Mus musculus Gremlin-1 (Grem1)

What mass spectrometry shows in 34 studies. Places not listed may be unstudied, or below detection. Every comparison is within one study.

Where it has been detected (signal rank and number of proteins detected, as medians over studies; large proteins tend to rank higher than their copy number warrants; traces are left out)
- pulmonary artery smooth muscle cells: no. 120 of 2200 (1 study)
- nucleus pulposus: no. 240 of 4300 (1 study)
- tenocytes: no. 1200 of 6200 (1 study)
- corpus callosum: no. 1400 of 4500 (1 study)
- colon: no. 1800 of 7500 (5 studies, 1500 to 6500)
- C2C12 cells: no. 1900 of 7200 (1 study)
- embryonic fibroblasts: no. 2200 of 4600 (5 studies, 1000 to 5000)
- CLU177 cells: no. 2400 of 4100 (1 study)
- stomach: no. 3400 of 7700 (1 study)
- intestine: no. 4700 of 8000 (1 study)
- muscle stem cells: no. 4500 of 6900 (1 study)
- intestinal epithelial cells: no. 4800 of 7300 (1 study)

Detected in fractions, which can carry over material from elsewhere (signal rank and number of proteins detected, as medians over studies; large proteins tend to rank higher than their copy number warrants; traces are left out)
- dermal fibroblasts, extracellular matrix: no. 13 of 250 (1 study)
- 9091 pancreatic cancer cells, culture medium: no. 120 of 2700 (1 study)
- MC38 cells, culture medium: no. 190 of 1800 (1 study)
- mouse embryonic fibroblasts, extracellular vesicles: no. 110 of 380 (1 study)

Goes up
- DSS colitis day 10 vs healthy, in decellularized extracellular matrix of colon from mice: 7.6-fold (n=5)
- DSS colitis day 38 vs healthy, in decellularized extracellular matrix of colon from mice: 8.2-fold (n=5)
- DSS colitis day 80 vs healthy, in decellularized extracellular matrix of colon from mice: 6.3-fold (n=5)
- LB100 vs control shRNA without drug, both after 3 h telomere uncapping at 37 °C, in TRF2ts Trf2-/-;p53-/- mouse embryonic fibroblasts: 1.8-fold (n=3)
- Ctu1 knockout vs control, both with 50 nM rapamycin, in mouse EPP2 pancreatic cancer cells with doxycycline-induced Cas9: 2.9-fold (n=5)
- Elp3 knockout vs control, both with 50 nM rapamycin, in mouse EPP2 pancreatic cancer cells with doxycycline-induced Cas9: 2.3-fold (n=5)
- wild-type Citrobacter rodentium infection vs uninfected, in intestinal epithelial cells isolated from the colon of mice: 1.5-fold (n=2)
- 450 mOsm/l medium vs 350 mOsm/l control, both at 37 °C, in quiescent primary lung fibroblasts from mice, grown to confluence in culture: 1.5-fold (n=2)
- day 21 vs day 7 of osteogenic differentiation, in matrix vesicles isolated from extracellular matrix of MC3T3-E1 mouse osteoblast cultures: 1.5-fold (n=3)
- treated vs untreated, in proximal colon of mice: quantified only in proximal colon treated (n=8)
- imiquimod with vehicle gel vs vehicle gel only, in back skin of adult mice: 2.6-fold (n=6)

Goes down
- Psme3 siRNA vs control luciferase siRNA, in mouse C2C12 myoblast cells: 1.7-fold (n=2)

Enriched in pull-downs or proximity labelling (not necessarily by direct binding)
- HDAC1-FLAG pull-down vs control pull-down, in anti-FLAG pull-downs from mouse embryonic fibroblasts: quantified only in HDAC1-FLAG (n=4)
- LysoTag lysosome IP vs mock IP, wild-type VPS35, in anti-HA pull-downs from immortalized mouse embryonic fibroblasts: 23-fold (n=6)
- LysoTag lysosome IP vs mock IP, in anti-HA pull-downs from homozygous VPS35 D620N knock-in mouse embryonic fibroblasts: quantified only in DMSO lysosome IP (n=6)

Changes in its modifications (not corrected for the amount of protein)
- S44 phosphorylation (O70326): 32 °C vs 37 °C, both in 350 mOsm/l medium, in quiescent primary lung fibroblasts from mice, grown to confluence in culture: 1.6-fold lower (n=2)
- S77 phosphorylation (O70326): TNF vs untreated, both unstimulated, in mouse 3T3-L1 adipocytes differentiated in culture: 11-fold higher (n=4)
- T84 phosphorylation (O70326): dexamethasone vs untreated, both insulin-stimulated, in mouse 3T3-L1 adipocytes differentiated in culture: 2.6-fold lower (n=4)
- T84 phosphorylation (O70326): dexamethasone vs untreated, both unstimulated, in mouse 3T3-L1 adipocytes differentiated in culture: 2.4-fold lower (n=4)